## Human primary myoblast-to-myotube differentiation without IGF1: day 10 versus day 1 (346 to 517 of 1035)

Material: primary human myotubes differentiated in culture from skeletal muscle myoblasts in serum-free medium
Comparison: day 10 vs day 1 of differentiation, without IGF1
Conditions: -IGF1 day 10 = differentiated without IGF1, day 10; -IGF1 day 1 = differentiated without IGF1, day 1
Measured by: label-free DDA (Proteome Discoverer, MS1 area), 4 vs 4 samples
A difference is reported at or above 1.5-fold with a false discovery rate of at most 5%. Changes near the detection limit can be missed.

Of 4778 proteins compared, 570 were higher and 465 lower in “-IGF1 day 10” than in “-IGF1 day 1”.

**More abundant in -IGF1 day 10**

| gene | name | factor | consistent replicates | q |
| --- | --- | --- | --- | --- |
| DCLK1 | Serine/threonine-protein kinase DCLK1 | 3.2× | 4/4 | 0.002 |
| LPCAT4 | Lysophospholipid acyltransferase LPCAT4 | 3.2× | 4/4 | 0.007 |
| ARHGEF6 | Rho guanine nucleotide exchange factor 6 | 3.2× | 4/4 | 0.001 |
| ITGA6 | Integrin alpha-6 | 3.2× | 4/4 | 0.0006 |
| PPP1R12B | Protein phosphatase 1 regulatory subunit 12B | 3.2× | 4/4 | 0.01 |
| ANKLE2 | Ankyrin repeat and LEM domain-containing protein 2 | 3.2× | 4/4 | 0.03 |
| AGRN | Agrin | 3.2× | 3/3 | 0.03 |
| TXLNB | Beta-taxilin | 3.2× | 4/4 | 0.02 |
| UNC45B | Protein unc-45 homolog B | 3.2× | 4/4 | 0.003 |
| RBM24 | RNA-binding protein 24 | 3.1× | 4/4 | 0.007 |
| UCKL1 | Uridine-cytidine kinase-like 1 | 3.1× | 4/4 | 0.02 |
| KLHL40 | Kelch-like protein 40 | 3.1× | 4/4 | 0.001 |
| BCAR1 | Breast cancer anti-estrogen resistance protein 1 | 3.1× | 4/4 | 0.005 |
| NISCH | Nischarin | 3.1× | 4/4 | 0.008 |
| EDIL3 | EGF-like repeat and discoidin I-like domain-containing protein 3 | 3.1× | 3/3 | 0.01 |
| GGT5 | Glutathione hydrolase 5 proenzyme | 3.1× | 4/4 | 0.006 |
| KRT8 | Keratin, type II cytoskeletal 8 | 3.1× | 4/4 | 0.001 |
| TRIM72 | Tripartite motif-containing protein 72 | 3.1× | 4/4 | 0.0005 |
| HACD1 | Very-long-chain (3R)-3-hydroxyacyl-CoA dehydratase 1 | 3.1× | 4/4 | 0.0009 |
| TBC1D17 | TBC1 domain family member 17 | 3.1× | 4/4 | 0.004 |
| DOK3 | Docking protein 3 | 3× | 4/4 | 0.009 |
| XRN1 | 5'-3' exoribonuclease 1 | 3× | 4/4 | 0.003 |
| ERP44 | Endoplasmic reticulum resident protein 44 | 3× | 4/4 | 0.0003 |
| HSD17B7 | 3-keto-steroid reductase/17-beta-hydroxysteroid dehydrogenase 7 | 3× | 3/3 | 0.04 |
| EIF4G2 | Eukaryotic translation initiation factor 4 gamma 2 | 2.9× | 4/4 | 0.0005 |
| TMEM97 | Sigma intracellular receptor 2 | 2.9× | 4/4 | 0.0009 |
| PACS2 | Phosphofurin acidic cluster sorting protein 2 | 2.9× | 4/4 | 0.003 |
| AIMP2 | Aminoacyl tRNA synthase complex-interacting multifunctional protein 2 | 2.9× | 4/4 | 0.0006 |
| ANKS1A | Ankyrin repeat and SAM domain-containing protein 1A | 2.9× | 4/4 | 0.0008 |
| PCIF1 | mRNA (2'-O-methyladenosine-N(6)-)-methyltransferase | 2.9× | 4/4 | 0.02 |
| SMARCD3 | SWI/SNF-related matrix-associated actin-dependent regulator of chromatin subfamily D member 3 | 2.9× | 3/3 | 0.02 |
| TCAF1 | TRPM8 channel-associated factor 1 | 2.9× | 4/4 | 0.003 |
| TRAPPC8 | Trafficking protein particle complex subunit 8 | 2.9× | 4/4 | 0.003 |
| APOE | Apolipoprotein E | 2.8× | 4/4 | 0.0006 |
| FAT1 | Protocadherin Fat 1 | 2.8× | 4/4 | 0.004 |
| ACAT2 | Acetyl-CoA acetyltransferase, cytosolic | 2.8× | 4/4 | 0.0005 |
| STYXL2 | Serine/threonine/tyrosine-interacting-like protein 2 | 2.8× | 4/4 | 0.005 |
| LRRC1 | Leucine-rich repeat-containing protein 1 | 2.8× | 4/4 | 0.03 |
| MEF2C | Myocyte-specific enhancer factor 2C | 2.8× | 3/3 | 0.02 |
| NCALD | Neurocalcin-delta | 2.8× | 4/4 | 0.007 |
| MAN2C1 | Alpha-mannosidase 2C1 | 2.8× | 4/4 | 0.009 |
| SORBS2 | Sorbin and SH3 domain-containing protein 2 | 2.8× | 4/4 | 0.0008 |
| SUCLG1 | Succinate--CoA ligase [ADP/GDP-forming] subunit alpha, mitochondrial | 2.8× | 4/4 | 0.002 |
| CCNDBP1 | Cyclin-D1-binding protein 1 | 2.7× | 4/4 | 0.006 |
| DMD | Dystrophin | 2.7× | 4/4 | 0.0009 |
| ACAD8 | Isobutyryl-CoA dehydrogenase, mitochondrial | 2.7× | 4/4 | 0.004 |
| DYSF | Dysferlin | 2.7× | 4/4 | 0.002 |
| CWC27 | Spliceosome-associated protein CWC27 homolog | 2.7× | 4/4 | 0.01 |
| CPSF1 | Cleavage and polyadenylation specificity factor subunit 1 | 2.7× | 4/4 | 0.003 |
| SOD3 | Extracellular superoxide dismutase [Cu-Zn] | 2.7× | 4/4 | 0.009 |
| GMPR | GMP reductase 1 | 2.7× | 4/4 | 0.01 |
| DPYSL4 | Dihydropyrimidinase-related protein 4 | 2.7× | 4/4 | 0.04 |
| ATG9A | Autophagy-related protein 9A | 2.7× | 4/4 | 0.002 |
| TRRAP | Transformation/transcription domain-associated protein | 2.7× | 4/4 | 0.03 |
| STXBP6 | Syntaxin-binding protein 6 | 2.7× | 4/4 | 0.004 |
| RIOK3 | Serine/threonine-protein kinase RIO3 | 2.7× | 4/4 | 0.0006 |
| CAP2 | Adenylyl cyclase-associated protein 2 | 2.6× | 4/4 | 0.0002 |
| LSS | Lanosterol synthase | 2.6× | 4/4 | 0.0005 |
| PVR | Poliovirus receptor | 2.6× | 4/4 | 0.003 |
| PDLIM3 | PDZ and LIM domain protein 3 | 2.6× | 4/4 | 0.01 |
| SYNPO2L | Synaptopodin 2-like protein | 2.6× | 4/4 | 0.003 |
| CORO6 | Coronin-6 | 2.6× | 4/4 | 0.02 |
| TSC22D2 | TSC22 domain family protein 2 | 2.6× | 4/4 | 0.005 |
| CD36 | Platelet glycoprotein 4 | 2.6× | 4/4 | 0.004 |
| KCTD12 | BTB/POZ domain-containing protein KCTD12 | 2.6× | 4/4 | 0.003 |
| NDUFS7 | NADH dehydrogenase [ubiquinone] iron-sulfur protein 7, mitochondrial | 2.5× | 4/4 | 0.0008 |
| PANX1 | Pannexin-1 | 2.5× | 4/4 | 0.02 |
| ARHGEF10 | Rho guanine nucleotide exchange factor 10 | 2.5× | 4/4 | 0.0005 |
| NDC1 | Nucleoporin NDC1 | 2.5× | 4/4 | 0.002 |
| SORBS1 | Sorbin and SH3 domain-containing protein 1 | 2.5× | 4/4 | 0.007 |
| DNAJB5 | DnaJ homolog subfamily B member 5 | 2.5× | 4/4 | 0.01 |
| MAMDC2 | MAM domain-containing protein 2 | 2.5× | 4/4 | 0.02 |
| PDGFRB | Platelet-derived growth factor receptor beta | 2.5× | 4/4 | 0.0004 |
| USP11 | Ubiquitin carboxyl-terminal hydrolase 11 | 2.5× | 4/4 | 0.003 |
| AK1 | Adenylate kinase isoenzyme 1 | 2.5× | 4/4 | 0.001 |
| ACTA2 | Actin, aortic smooth muscle | 2.4× | 4/4 | 0.02 |
| ABI3BP | Target of Nesh-SH3 | 2.4× | 4/4 | 0.03 |
| CKMT2 | Creatine kinase S-type, mitochondrial | 2.4× | 4/4 | 0.002 |
| LDLR | Low-density lipoprotein receptor | 2.4× | 4/4 | 0.0008 |
| NIBAN1 | Protein Niban 1 | 2.4× | 4/4 | 0.006 |
| ECH1 | Delta(3,5)-Delta(2,4)-dienoyl-CoA isomerase, mitochondrial | 2.4× | 4/4 | 0.0002 |
| INA | Alpha-internexin | 2.4× | 4/4 | 0.002 |
| HTRA1 | Serine protease HTRA1 | 2.4× | 4/4 | 0.001 |
| PRKAA2 | 5'-AMP-activated protein kinase catalytic subunit alpha-2 | 2.4× | 3/3 | 0.03 |
| SPRYD4 | SPRY domain-containing protein 4 | 2.4× | 4/4 | 0.0005 |
| VASP | Vasodilator-stimulated phosphoprotein | 2.4× | 4/4 | 0.002 |

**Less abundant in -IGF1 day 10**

| gene name | protein name | factor | consistent replicates | q |
| --- | --- | --- | --- | --- |
| CBX5 | Chromobox protein homolog 5 | 2.3× | 4/4 | 0.007 |
| ATP2B4 | Plasma membrane calcium-transporting ATPase 4 | 2.3× | 4/4 | 0.002 |
| FLNB | Filamin-B | 2.2× | 4/4 | 0.0008 |
| TXNIP | Thioredoxin-interacting protein | 2.2× | 4/4 | 0.03 |
| RIPK1 | Receptor-interacting serine/threonine-protein kinase 1 | 2.2× | 4/4 | 0.03 |
| NAV1 | Neuron navigator 1 | 2.2× | 4/4 | 0.007 |
| ABHD12 | Lysophosphatidylserine lipase ABHD12 | 2.2× | 4/4 | 0.01 |
| PHC2 | Polyhomeotic-like protein 2 | 2.2× | 4/4 | 0.03 |
| ACOT7 | Cytosolic acyl coenzyme A thioester hydrolase | 2.2× | 4/4 | 0.0006 |
| BCAN | Brevican core protein | 2.2× | 4/4 | 0.03 |
| NEFM | Neurofilament medium polypeptide | 2.2× | 4/4 | 0.01 |
| NHERF1 | Na(+)/H(+) exchange regulatory cofactor NHE-RF1 | 2.2× | 4/4 | 0.004 |
| GTF2F1 | General transcription factor IIF subunit 1 | 2.2× | 4/4 | 0.002 |
| TRAM2 | Translocating chain-associated membrane protein 2 | 2.2× | 4/4 | 0.001 |
| SMPD1 | Sphingomyelin phosphodiesterase | 2.2× | 4/4 | 0.007 |
| NDUFAF4 | NADH dehydrogenase [ubiquinone] 1 alpha subcomplex assembly factor 4 | 2.2× | 4/4 | 0.03 |
| UTP11 | Probable U3 small nucleolar RNA-associated protein 11 | 2.1× | 4/4 | 0.001 |
| SERPINB8 | Serpin B8 | 2.1× | 4/4 | 0.003 |
| ECHDC3 | Enoyl-CoA hydratase domain-containing protein 3, mitochondrial | 2.1× | 4/4 | 0.03 |
| IFT25 | Intraflagellar transport protein 25 homolog | 2.1× | 4/4 | 0.003 |
| SAP30BP | SAP30-binding protein | 2.1× | 4/4 | 0.002 |
| CDH2 | Cadherin-2 | 2.1× | 4/4 | 0.005 |
| UBXN7 | UBX domain-containing protein 7 | 2.1× | 4/4 | 0.006 |
| LIMS4 | LIM and senescent cell antigen-like-containing domain protein 4 | 2.1× | 4/4 | 0.02 |
| HMGB2 | High mobility group protein B2 | 2.1× | 4/4 | 0.001 |
| GAK | Cyclin-G-associated kinase | 2.1× | 4/4 | 0.04 |
| GPX4 | Phospholipid hydroperoxide glutathione peroxidase GPX4 | 2.1× | 4/4 | 0.005 |
| CAVIN3 | Caveolae-associated protein 3 | 2.1× | 4/4 | 0.01 |
| PFDN5 | Prefoldin subunit 5 | 2.1× | 4/4 | 0.04 |
| EZR | Ezrin | 2.1× | 4/4 | 0.0005 |
| CGGBP1 | CGG triplet repeat-binding protein 1 | 2.1× | 4/4 | 0.01 |
| PTMA | Prothymosin alpha | 2.1× | 4/4 | 0.003 |
| WDR70 | WD repeat-containing protein 70 | 2× | 4/4 | 0.05 |
| YIF1B | Protein YIF1B | 2× | 4/4 | 0.001 |
| ECE1 | Endothelin-converting enzyme 1 | 2× | 4/4 | 0.008 |
| PLEKHA5 | Pleckstrin homology domain-containing family A member 5 | 2× | 4/4 | 0.001 |
| HEATR5A | HEAT repeat-containing protein 5A | 2× | 4/4 | 0.04 |
| PCNA | Proliferating cell nuclear antigen | 2× | 4/4 | 0.0003 |
| CTBP2 | C-terminal-binding protein 2 | 2× | 4/4 | 0.001 |
| GCLM | Glutamate--cysteine ligase regulatory subunit | 2× | 4/4 | 0.004 |
| DTYMK | Thymidylate kinase | 2× | 4/4 | 0.0007 |
| ABCD2 | ATP-binding cassette sub-family D member 2 | 2× | 3/3 | 0.03 |
| GLS | Glutaminase kidney isoform, mitochondrial | 2× | 4/4 | 0.001 |
| NUB1 | NEDD8 ultimate buster 1 | 2× | 4/4 | 0.03 |
| MTMR9 | Myotubularin-related protein 9 | 2× | 4/4 | 0.03 |
| H1-3 | Histone H1.3 | 2× | 4/4 | 0.003 |
| CTSB | Cathepsin B | 2× | 4/4 | 0.0009 |
| SMAP2 | Stromal membrane-associated protein 2 | 2× | 4/4 | 0.009 |
| DGKA | Diacylglycerol kinase alpha | 2× | 4/4 | 0.01 |
| MRPL9 | Large ribosomal subunit protein bL9m | 2× | 4/4 | 0.03 |
| TBC1D2 | TBC1 domain family member 2A | 2× | 4/4 | 0.01 |
| SMYD3 | Histone-lysine N-methyltransferase SMYD3 | 2× | 4/4 | 0.004 |
| GUSB | Beta-glucuronidase | 2× | 4/4 | 0.02 |
| ITGA3 | Integrin alpha-3 | 2× | 4/4 | 0.0008 |
| CCDC25 | Coiled-coil domain-containing protein 25 | 2× | 4/4 | 0.02 |
| UBE2I | SUMO-conjugating enzyme UBC9 | 2× | 4/4 | 0.004 |
| TAGLN3 | Transgelin-3 | 2× | 4/4 | 0.02 |
| LSM1 | U6 snRNA-associated Sm-like protein LSm1 | 1.9× | 4/4 | 0.007 |
| NQO1 | NAD(P)H dehydrogenase [quinone] 1 | 1.9× | 4/4 | 0.001 |
| NRP1 | Neuropilin-1 | 1.9× | 4/4 | 0.004 |
| SMC2 | Structural maintenance of chromosomes protein 2 | 1.9× | 4/4 | 0.004 |
| ACTL6A | Actin-like protein 6A | 1.9× | 4/4 | 0.003 |
| NASP | Nuclear autoantigenic sperm protein | 1.9× | 4/4 | 0.001 |
| RPS27A | Ubiquitin-ribosomal protein eS31 fusion protein | 1.9× | 4/4 | 0.005 |
| DNAJC10 | DnaJ homolog subfamily C member 10 | 1.9× | 4/4 | 0.0008 |
| TOMM34 | Mitochondrial import receptor subunit TOM34 | 1.9× | 4/4 | 0.006 |
| GFPT2 | Glutamine--fructose-6-phosphate aminotransferase [isomerizing] 2 | 1.9× | 4/4 | 0.001 |
| CD2AP | CD2-associated protein | 1.9× | 4/4 | 0.003 |
| SELENOO | Protein adenylyltransferase SelO, mitochondrial | 1.9× | 4/4 | 0.008 |
| MTPAP | Poly(A) RNA polymerase, mitochondrial | 1.9× | 4/4 | 0.04 |
| MARVELD1 | MARVEL domain-containing protein 1 | 1.9× | 4/4 | 0.03 |
| CD99L2 | CD99 antigen-like protein 2 | 1.9× | 4/4 | 0.004 |
| ERO1A | ERO1-like protein alpha | 1.9× | 4/4 | 0.0006 |
| B2M | Beta-2-microglobulin | 1.9× | 4/4 | 0.03 |
| RBM15 | RNA-binding protein 15 | 1.9× | 4/4 | 0.03 |
| CES1 | Liver carboxylesterase 1 | 1.9× | 4/4 | 0.02 |
| GTF2E1 | General transcription factor IIE subunit 1 | 1.9× | 4/4 | 0.04 |
| TAGLN2 | Transgelin-2 | 1.9× | 4/4 | 0.0005 |
| PHLDB2 | Pleckstrin homology-like domain family B member 2 | 1.9× | 4/4 | 0.005 |
| HDAC1 | Histone deacetylase 1 | 1.9× | 4/4 | 0.007 |
| CBL | E3 ubiquitin-protein ligase CBL | 1.9× | 4/4 | 0.02 |
| AHCYL1 | S-adenosylhomocysteine hydrolase-like protein 1 | 1.9× | 4/4 | 0.004 |
| TERF2IP | Telomeric repeat-binding factor 2-interacting protein 1 | 1.9× | 4/4 | 0.04 |
| KPNA2 | Importin subunit alpha-1 | 1.9× | 4/4 | 0.007 |
| FTL | Ferritin light chain | 1.9× | 4/4 | 0.02 |
| ARHGEF1 | Rho guanine nucleotide exchange factor 1 | 1.9× | 4/4 | 0.02 |